RAB8B, member RAS oncogene family (RAB8B), Canis lupus [E2RRT3]

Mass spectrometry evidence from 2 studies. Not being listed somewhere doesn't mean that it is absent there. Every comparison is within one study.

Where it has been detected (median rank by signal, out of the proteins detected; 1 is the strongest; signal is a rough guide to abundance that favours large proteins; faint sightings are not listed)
• endothelial colony-forming cells	#2000 of 7200 (1 study)

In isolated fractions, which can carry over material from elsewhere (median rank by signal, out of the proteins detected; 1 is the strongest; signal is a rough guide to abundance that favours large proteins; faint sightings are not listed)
• duodenum, mucus	#160 of 3300 (1 study)
• jejunum, mucus	#200 of 3500 (1 study)
• ileum, mucus	#220 of 3100 (1 study)
• distal colon, mucus	#290 of 3600 (1 study)
• proximal colon, mucus	#290 of 3200 (1 study)
• cecum, mucus	#680 of 2700 (1 study)